Title: cmlc1 – Cardiac myosin light chain-1 in Danio rerio

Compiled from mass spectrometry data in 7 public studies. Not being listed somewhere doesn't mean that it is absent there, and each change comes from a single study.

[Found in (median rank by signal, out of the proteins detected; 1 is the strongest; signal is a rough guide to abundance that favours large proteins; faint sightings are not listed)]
ventricle  no. 7 of 5000 (1 study)
atrium  no. 9 of 5300 (1 study)
heart atrium  no. 5 of 830 (1 study)
heart  no. 6 of 1200 (1 study)
heart ventricle  no. 5 of 440 (1 study)
liver  no. 240 of 700 (1 study)
larva  no. 3800 of 6000 (1 study)
embryo  no. 4900 of 7700 (1 study)

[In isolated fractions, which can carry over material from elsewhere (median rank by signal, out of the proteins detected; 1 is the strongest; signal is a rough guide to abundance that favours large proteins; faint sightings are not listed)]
heart ventricle, decellularized extracellular matrix  no. 8 of 360 (1 study)
heart ventricle, half-decellularized extracellular matrix  no. 10 of 370 (1 study)

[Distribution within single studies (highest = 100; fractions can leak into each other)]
fractions of heart ventricle: whole 100, decellularized extracellular matrix 48, half-decellularized extracellular matrix 43